Title: Mitochondrial inner membrane protein OXA1 (OXA1) in Arabidopsis thaliana

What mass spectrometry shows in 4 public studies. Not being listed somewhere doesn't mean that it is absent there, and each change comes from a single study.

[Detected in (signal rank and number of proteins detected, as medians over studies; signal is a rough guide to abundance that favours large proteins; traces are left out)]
root — no. 3100 of 7800 (2 studies, 1800 to 4500)
whole plant — no. 6900 of 10000 (1 study)

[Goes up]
lon1-1 mutant vs wild type Col-0 [8-day-old dark-grown seedlings of Arabidopsis thaliana]: 1.7-fold (n=3)